## ZMO1989, Methylated-DNA/protein-cysteine methyltransferase in Zymomonas mobilis

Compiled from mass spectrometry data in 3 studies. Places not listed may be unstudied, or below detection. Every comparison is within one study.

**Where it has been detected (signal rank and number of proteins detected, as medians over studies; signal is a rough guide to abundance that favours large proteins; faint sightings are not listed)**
cultured cells  rank 1000 of 1600 (2 studies)

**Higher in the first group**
cell pellets of Zymomonas mobilis ZM4 expressing Caulobacter crescentus glycosyl hydrolase GH3 | cellobiose-adapted growth vs glucose growth | 2.7× (n=3)
extracellular fraction (culture supernatant) of Zymomonas mobilis ZM4 expressing Caulobacter crescentus glycosyl hydrolase GH3 | cellobiose-adapted growth vs glucose growth | 3.5× (n=3)
extracellular fraction (culture supernatant) of Zymomonas mobilis ZM4 expressing Caulobacter crescentus glycosyl hydrolase GH3 | sucrose-adapted growth vs glucose growth | 5.9× (n=3)
Zymomonas mobilis ZM4 cultures grown anaerobically | 0.15 M isobutanol vs untreated minimal medium | 1.9× (n=4)